Protein abundance in unstimulated human umbilical vein endothelial cells (HUVEC) [1-273 of 9308]

Primary human umbilical vein endothelial cells were grown in endothelial growth medium and profiled by single-shot label-free mass spectrometry of whole-cell lysates as part of a multi-cell-line proteome and phosphoproteome atlas. These are the unstimulated control dishes, which were kept 48 hours without a medium change and then serum-starved for 4 hours before lysis.

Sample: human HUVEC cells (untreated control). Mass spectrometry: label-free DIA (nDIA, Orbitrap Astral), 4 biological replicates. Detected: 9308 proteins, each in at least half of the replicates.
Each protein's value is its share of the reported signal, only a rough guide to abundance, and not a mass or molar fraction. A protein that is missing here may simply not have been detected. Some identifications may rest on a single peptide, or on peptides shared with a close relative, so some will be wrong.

Rank,Gene,Accession,Protein,Share (%)
1,H4C1,P62805,Histone H4,2.9
2,H2AC4/H2AC25,P04908,Histone H2A type 1-B/E,2.5
3,ACTB,P60709,"Actin, cytoplasmic 1",1.2
4,EEF1A1,P68104,Elongation factor 1-alpha 1,1.1
5,H2BC21,Q16778,Histone H2B type 2-E,0.91
6,TUBA1B,P68363,Tubulin alpha-1B chain,0.74
7,GAPDH,P04406,Glyceraldehyde-3-phosphate dehydrogenase,0.71
8,VIM,P08670,Vimentin,0.62
9,YWHAB,P31946,14-3-3 protein beta/alpha,0.52
10,TUBB4B,P68371,Tubulin beta-4B chain,0.52
11,PFN1,P07737,Profilin-1,0.49
12,ENO1,P06733,Alpha-enolase,0.49
13,HSP90AB1,P08238,Heat shock protein HSP 90-beta,0.48
14,ANXA2,P07355,Annexin A2,0.42
15,H2BC12L,P57053,Histone H2B type F-S,0.42
16,PPIA,P62937,Peptidyl-prolyl cis-trans isomerase A,0.39
17,RPSA,P08865,Small ribosomal subunit protein uS2,0.38
18,H3C1,P68431,Histone H3.1,0.37
19,HNRNPA2B1,P22626,Heterogeneous nuclear ribonucleoproteins A2/B1,0.36
20,TUBB,P07437,Tubulin beta chain,0.36
21,YWHAZ,P63104,14-3-3 protein zeta/delta,0.34
22,PKM,P14618,Pyruvate kinase PKM,0.34
23,H1-3,P16402,Histone H1.3,0.31
24,HSPA8,P11142,Heat shock cognate 71 kDa protein,0.31
25,RPS27A,P62979,Ubiquitin-ribosomal protein eS31 fusion protein,0.29
26,HSPA5,P11021,Endoplasmic reticulum chaperone BiP,0.28
27,PRDX1,Q06830,Peroxiredoxin-1,0.28
28,RPLP2,P05387,Large ribosomal subunit protein P2,0.26
29,MYH9,P35579,Myosin-9,0.26
30,CFL1,P23528,Cofilin-1,0.26
31,RDX,P35241,Radixin,0.25
32,ANXA1,P04083,Annexin A1,0.24
33,H1-5,P16401,Histone H1.5,0.24
34,HSPE1,P61604,"10 kDa heat shock protein, mitochondrial",0.23
35,ANXA5,P08758,Annexin A5,0.23
36,HSP90B1,P14625,Endoplasmin,0.23
37,UCHL1,P09936,Ubiquitin carboxyl-terminal hydrolase isozyme L1,0.22
38,LDHB,P07195,L-lactate dehydrogenase B chain,0.21
39,ATP5F1A,P25705,"ATP synthase F(1) complex subunit alpha, mitochondrial",0.21
40,FLNB,O75369,Filamin-B,0.21
41,HSP90AA1,P07900,Heat shock protein HSP 90-alpha,0.21
42,RPS25,P62851,Small ribosomal subunit protein eS25,0.21
43,RPS13,P62277,Small ribosomal subunit protein uS15,0.2
44,HNRNPA1,P09651,Heterogeneous nuclear ribonucleoprotein A1,0.2
45,PGK1,P00558,Phosphoglycerate kinase 1,0.2
46,HNRNPCL3/HNRNPCL4,B7ZW38,Heterogeneous nuclear ribonucleoprotein C-like 3,0.19
47,ALDOA,P04075,Fructose-bisphosphate aldolase A,0.19
48,MYH14,Q7Z406,Myosin-14,0.19
49,TRAP1,Q12931,"Heat shock protein 75 kDa, mitochondrial",0.19
50,HSPB1,P04792,Heat shock protein beta-1,0.19
51,RPL18,Q07020,Large ribosomal subunit protein eL18,0.19
52,TPM4,P67936,Tropomyosin alpha-4 chain,0.19
53,RAN,P62826,GTP-binding nuclear protein Ran,0.19
54,TPM3,P06753,Tropomyosin alpha-3 chain,0.18
55,MYL12B/MYL12A,O14950,Myosin regulatory light chain 12B,0.18
56,MYL3,P08590,Myosin light chain 3,0.18
57,S100A11,P31949,Protein S100-A11,0.18
58,EIF5A,P63241,Eukaryotic translation initiation factor 5A-1,0.17
59,RPS3,P23396,Small ribosomal subunit protein uS3,0.17
60,HSPD1,P10809,"60 kDa heat shock protein, mitochondrial",0.17
61,NPM1,P06748,Nucleophosmin,0.16
62,PDIA3,P30101,Protein disulfide-isomerase A3,0.16
63,LMNA,P02545,Prelamin-A/C,0.16
64,LGALS1,P09382,Galectin-1,0.16
65,CRIP2,P52943,Cysteine-rich protein 2,0.16
66,EIF4A2,Q14240,Eukaryotic initiation factor 4A-II,0.16
67,TXNDC5,Q8NBS9,Thioredoxin domain-containing protein 5,0.16
68,RPS20,P60866,Small ribosomal subunit protein uS10,0.16
69,CLIC1,O00299,Chloride intracellular channel protein 1,0.15
70,RPL14,P50914,Large ribosomal subunit protein eL14,0.15
71,HMGA1,P17096,High mobility group protein HMG-I/HMG-Y,0.15
72,EEF2,P13639,Elongation factor 2,0.15
73,CSRP1,P21291,Cysteine and glycine-rich protein 1,0.15
74,LDHA,P00338,L-lactate dehydrogenase A chain,0.15
75,SUMO2,P61956,Small ubiquitin-related modifier 2,0.15
76,HNRNPK,P61978,Heterogeneous nuclear ribonucleoprotein K,0.15
77,AHNAK,Q09666,Neuroblast differentiation-associated protein AHNAK,0.15
78,ACTN1,P12814,Alpha-actinin-1,0.15
79,RPL13,P26373,Large ribosomal subunit protein eL13,0.15
80,NCL,P19338,Nucleolin,0.14
81,ACTN2,P35609,Alpha-actinin-2,0.14
82,S100A6,P06703,Protein S100-A6,0.14
83,KRT18,P05783,"Keratin, type I cytoskeletal 18",0.14
84,RPS16,P62249,Small ribosomal subunit protein uS9,0.14
85,TXN,P10599,Thioredoxin,0.14
86,PLP2,Q04941,Proteolipid protein 2,0.14
87,VCP,P55072,Transitional endoplasmic reticulum ATPase,0.14
88,COX5B,P10606,"Cytochrome c oxidase subunit 5B, mitochondrial",0.14
89,SNRPD3,P62318,Small nuclear ribonucleoprotein Sm D3,0.14
90,PRDX6,P30041,Peroxiredoxin-6,0.14
91,RPS9,P46781,Small ribosomal subunit protein uS4,0.14
92,PDIA6,Q15084,Protein disulfide-isomerase A6,0.13
93,ARF3,P61204,ADP-ribosylation factor 3,0.13
94,RPL27A,P46776,Large ribosomal subunit protein uL15,0.13
95,FLNA,P21333,Filamin-A,0.13
96,ANXA6,P08133,Annexin A6,0.13
97,RPL26,P61254,Large ribosomal subunit protein uL24,0.13
98,RPL7A,P62424,Large ribosomal subunit protein eL8,0.13
99,SLC25A5,P05141,ADP/ATP translocase 2,0.13
100,PDIA4,P13667,Protein disulfide-isomerase A4,0.13
101,RPL7,P18124,Large ribosomal subunit protein uL30,0.13
102,HSPA1A/HSPA1B,P0DMV8,Heat shock 70 kDa protein 1A,0.13
103,RPL24,P83731,Large ribosomal subunit protein eL24,0.13
104,ITGB6,P18564,Integrin beta-6,0.13
105,GSTP1,P09211,Glutathione S-transferase P,0.13
106,TUBB6,Q9BUF5,Tubulin beta-6 chain,0.12
107,RPL22,P35268,Large ribosomal subunit protein eL22,0.12
108,ATP5F1B,P06576,"ATP synthase F(1) complex subunit beta, mitochondrial",0.12
109,EEF1D,P29692,Elongation factor 1-delta,0.12
110,GSTO1,P78417,Glutathione S-transferase omega-1,0.12
111,RPL4,P36578,Large ribosomal subunit protein uL4,0.12
112,EEF1G,P26641,Elongation factor 1-gamma,0.12
113,RPL6,Q02878,Large ribosomal subunit protein eL6,0.12
114,YWHAE,P62258,14-3-3 protein epsilon,0.12
115,TAGLN2,P37802,Transgelin-2,0.12
116,CD59,P13987,CD59 glycoprotein,0.12
117,PPIB,P23284,Peptidyl-prolyl cis-trans isomerase B,0.12
118,ARF4,P18085,ADP-ribosylation factor 4,0.11
119,RPS19,P39019,Small ribosomal subunit protein eS19,0.11
120,RPL11,P62913,Large ribosomal subunit protein uL5,0.11
121,MYL9,P24844,Myosin regulatory light polypeptide 9,0.11
122,MYL6,P60660,Myosin light polypeptide 6,0.11
123,HNRNPU,Q00839,Heterogeneous nuclear ribonucleoprotein U,0.11
124,CYB5R3,P00387,NADH-cytochrome b5 reductase 3,0.11
125,CKAP4,Q07065,Cytoskeleton-associated protein 4,0.11
126,TKT,P29401,Transketolase,0.11
127,RPS8,P62241,Small ribosomal subunit protein eS8,0.11
128,RAB1B,Q9H0U4,Ras-related protein Rab-1B,0.11
129,DDX39A,O00148,ATP-dependent RNA helicase DDX39A,0.11
130,P4HB,P07237,Protein disulfide-isomerase,0.11
131,TPI1,P60174,Triosephosphate isomerase,0.11
132,MYDGF,Q969H8,Myeloid-derived growth factor,0.11
133,HSPA9,P38646,"Stress-70 protein, mitochondrial",0.11
134,CLTC,Q00610,Clathrin heavy chain 1,0.11
135,UBE2NL,Q5JXB2,Putative ubiquitin-conjugating enzyme E2 N-like,0.11
136,PTMS,P20962,Parathymosin,0.11
137,ENO3,P13929,Beta-enolase,0.11
138,RPS23,P62266,Small ribosomal subunit protein uS12,0.1
139,PTMA,P06454,Prothymosin alpha,0.1
140,CCT6A,P40227,T-complex protein 1 subunit zeta,0.1
141,HNRNPM,P52272,Heterogeneous nuclear ribonucleoprotein M,0.1
142,MIF,P14174,Macrophage migration inhibitory factor,0.1
143,TGM2,P21980,Protein-glutamine gamma-glutamyltransferase 2,0.1
144,MARCKS,P29966,Myristoylated alanine-rich C-kinase substrate,0.1
145,HNRNPC,P07910,Heterogeneous nuclear ribonucleoproteins C1/C2,0.1
146,EIF4A1,P60842,Eukaryotic initiation factor 4A-I,0.1
147,NAP1L1,P55209,Nucleosome assembly protein 1-like 1,0.1
148,RPS28,P62857,Small ribosomal subunit protein eS28,0.1
149,ACTG1,P63261,"Actin, cytoplasmic 2",0.1
150,PCBP1,Q15365,Poly(rC)-binding protein 1,0.1
151,RPS18,P62269,Small ribosomal subunit protein uS13,0.1
152,RPL12,P30050,Large ribosomal subunit protein uL11,0.1
153,CS,O75390,"Citrate synthase, mitochondrial",0.1
154,PABPC1,P11940,Polyadenylate-binding protein 1,0.099
155,RPS4X,P62701,"Small ribosomal subunit protein eS4, X isoform",0.098
156,KRT6A,P02538,"Keratin, type II cytoskeletal 6A",0.097
157,VDAC1,P21796,Non-selective voltage-gated ion channel VDAC1,0.096
158,FAU,P62861,Ubiquitin-like FUBI-ribosomal protein eS30 fusion protein,0.096
159,RPS10,P46783,Small ribosomal subunit protein eS10,0.096
160,PGD,P52209,"6-phosphogluconate dehydrogenase, decarboxylating",0.095
161,CSTB,P04080,Cystatin-B,0.093
162,RPL9,P32969,Large ribosomal subunit protein uL6,0.091
163,RPL13A,P40429,Large ribosomal subunit protein uL13,0.091
164,CTSB,P07858,Cathepsin B,0.09
165,VDAC2,P45880,Non-selective voltage-gated ion channel VDAC2,0.09
166,NACA,E9PAV3,"Nascent polypeptide-associated complex subunit alpha, muscle-specific form",0.09
167,RPS7,P62081,Small ribosomal subunit protein eS7,0.09
168,MSN,P26038,Moesin,0.09
169,VCL,P18206,Vinculin,0.09
170,LCP1,P13796,Plastin-2,0.09
171,RPL31,P62899,Large ribosomal subunit protein eL31,0.089
172,SOD1,P00441,Superoxide dismutase [Cu-Zn],0.089
173,RPL23A,P62750,Large ribosomal subunit protein uL23,0.088
174,RPLP0,P05388,Large ribosomal subunit protein uL10,0.088
175,HNRNPD,Q14103,Heterogeneous nuclear ribonucleoprotein D0,0.088
176,CCT8,P50990,T-complex protein 1 subunit theta,0.088
177,PSMB6,P28072,Proteasome subunit beta type-6,0.087
178,RPL17,P18621,Large ribosomal subunit protein uL22,0.086
179,FLNC,Q14315,Filamin-C,0.086
180,ACTBL2,Q562R1,Beta-actin-like protein 2,0.086
181,PHB2,Q99623,Prohibitin-2,0.085
182,PRDX5,P30044,"Peroxiredoxin-5, mitochondrial",0.085
183,SRSF3,P84103,Serine/arginine-rich splicing factor 3,0.084
184,MYH10,P35580,Myosin-10,0.084
185,TMSB4X,P62328,Thymosin beta-4,0.083
186,ARHGDIA,P52565,Rho GDP-dissociation inhibitor 1,0.083
187,OR1M1,Q8NGA1,Olfactory receptor 1M1,0.082
188,CANX,P27824,Calnexin,0.082
189,RPL5,P46777,Large ribosomal subunit protein uL18,0.082
190,TALDO1,P37837,Transaldolase,0.081
191,CALU,O43852,Calumenin,0.081
192,HMGB1,P09429,High mobility group protein B1,0.081
193,S100A13,Q99584,Protein S100-A13,0.08
194,RPL35,P42766,Large ribosomal subunit protein uL29,0.08
195,CCT3,P49368,T-complex protein 1 subunit gamma,0.08
196,TPM1,P09493,Tropomyosin alpha-1 chain,0.08
197,SFPQ,P23246,"Splicing factor, proline- and glutamine-rich",0.079
198,HNRNPA3,P51991,Heterogeneous nuclear ribonucleoprotein A3,0.079
199,LASP1,Q14847,LIM and SH3 domain protein 1,0.079
200,STMN1,P16949,Stathmin,0.079
201,PHB1,P35232,Prohibitin 1,0.078
202,NME1,P15531,Nucleoside diphosphate kinase A,0.078
203,RPL21,P46778,Large ribosomal subunit protein eL21,0.078
204,CTSD,P07339,Cathepsin D,0.077
205,ACTN4,O43707,Alpha-actinin-4,0.077
206,ARPC4,P59998,Actin-related protein 2/3 complex subunit 4,0.077
207,HNRNPH1,P31943,Heterogeneous nuclear ribonucleoprotein H,0.077
208,H1-4,P10412,Histone H1.4,0.077
209,NME2,P22392,Nucleoside diphosphate kinase B,0.077
210,TMSB10,P63313,Thymosin beta-10,0.077
211,MYL6B,P14649,Myosin light chain 6B,0.076
212,FSCN1,Q16658,Fascin,0.076
213,YBX1,P67809,Y-box-binding protein 1,0.076
214,RHOA,P61586,Transforming protein RhoA,0.076
215,RPS15A,P62244,Small ribosomal subunit protein uS8,0.075
216,CCT2,P78371,T-complex protein 1 subunit beta,0.075
217,RPL34,P49207,Large ribosomal subunit protein eL34,0.075
218,RPL29,P47914,Large ribosomal subunit protein eL29,0.075
219,ILF2,Q12905,Interleukin enhancer-binding factor 2,0.074
220,CAPZA1,P52907,F-actin-capping protein subunit alpha-1,0.074
221,RTN4,Q9NQC3,Reticulon-4,0.074
222,S100A10,P60903,Protein S100-A10,0.073
223,PCBP2,Q15366,Poly(rC)-binding protein 2,0.073
224,AHCY,P23526,Adenosylhomocysteinase,0.073
225,TUFM,P49411,"Elongation factor Tu, mitochondrial",0.072
226,SRI,P30626,Sorcin,0.071
227,RPL28,P46779,Large ribosomal subunit protein eL28,0.071
228,TUBB2A,Q13885,Tubulin beta-2A chain,0.07
229,RPL27,P61353,Large ribosomal subunit protein eL27,0.07
230,RPS11,P62280,Small ribosomal subunit protein uS17,0.07
231,RPS10P5,Q9NQ39,Putative ribosomal protein eS10-like,0.07
232,PA2G4,Q9UQ80,Proliferation-associated protein 2G4,0.07
233,PSMB2,P49721,Proteasome subunit beta type-2,0.07
234,CLIC4,Q9Y696,Chloride intracellular channel protein 4,0.069
235,RNH1,P13489,Ribonuclease inhibitor,0.069
236,RPL35A,P18077,Large ribosomal subunit protein eL33,0.069
237,FKBP1A,P62942,Peptidyl-prolyl cis-trans isomerase FKBP1A,0.069
238,ERH,P84090,Enhancer of rudimentary homolog,0.069
239,ARPC2,O15144,Actin-related protein 2/3 complex subunit 2,0.068
240,H2AC21,Q8IUE6,Histone H2A type 2-B,0.068
241,RPS14,P62263,Small ribosomal subunit protein uS11,0.068
242,MAP4,P27816,Microtubule-associated protein 4,0.068
243,XRCC6,P12956,X-ray repair cross-complementing protein 6,0.068
244,CALR,P27797,Calreticulin,0.068
245,RPL8,P62917,Large ribosomal subunit protein uL2,0.068
246,TXNRD1,Q16881,"Thioredoxin reductase 1, cytoplasmic",0.068
247,GDI2,P50395,Rab GDP dissociation inhibitor beta,0.068
248,DSTN,P60981,Destrin,0.068
249,SERPINH1,P50454,Serpin H1,0.067
250,ARPC5,O15511,Actin-related protein 2/3 complex subunit 5,0.067
251,RPN1,P04843,Dolichyl-diphosphooligosaccharide--protein glycosyltransferase subunit 1,0.067
252,DHX9,Q08211,ATP-dependent RNA helicase A,0.067
253,PSMA6,P60900,Proteasome subunit alpha type-6,0.066
254,MDH2,P40926,"Malate dehydrogenase, mitochondrial",0.066
255,ILF3,Q12906,Interleukin enhancer-binding factor 3,0.066
256,CDC42,P60953,Cell division control protein 42 homolog,0.066
257,CAVIN1,Q6NZI2,Caveolae-associated protein 1,0.066
258,ZYX,Q15942,Zyxin,0.065
259,CALML3,P27482,Calmodulin-like protein 3,0.065
260,VAT1,Q99536,Synaptic vesicle membrane protein VAT-1 homolog,0.065
261,CNN2,Q99439,Calponin-2,0.065
262,STIP1,P31948,Stress-induced-phosphoprotein 1,0.064
263,PPIAL4H,A0A075B767,Peptidyl-prolyl cis-trans isomerase A-like 4H,0.064
264,ANP32A,P39687,Acidic leucine-rich nuclear phosphoprotein 32 family member A,0.064
265,CALD1,Q05682,Caldesmon,0.064
266,IQGAP1,P46940,Ras GTPase-activating-like protein IQGAP1,0.064
267,PSMA5,P28066,Proteasome subunit alpha type-5,0.064
268,GANAB,Q14697,Neutral alpha-glucosidase AB,0.063
269,HADHB,P55084,"Trifunctional enzyme subunit beta, mitochondrial",0.063
270,PRDX3,P30048,"Thioredoxin-dependent peroxide reductase, mitochondrial",0.063
271,PFKP,Q01813,"ATP-dependent 6-phosphofructokinase, platelet type",0.063
272,LRRC59,Q96AG4,Leucine-rich repeat-containing protein 59,0.063
273,KHSRP,Q92945,Far upstream element-binding protein 2,0.063

Histones, cytoplasmic actin, elongation factor 1-alpha, tubulins, glycolytic enzymes and annexins dominate the top, as expected for a cultured cell. The endothelial protein C receptor (PROCR) is detected further down. Peptides shared between close paralogs can be credited to an unexpected family member, so individual isoform calls should be read with care.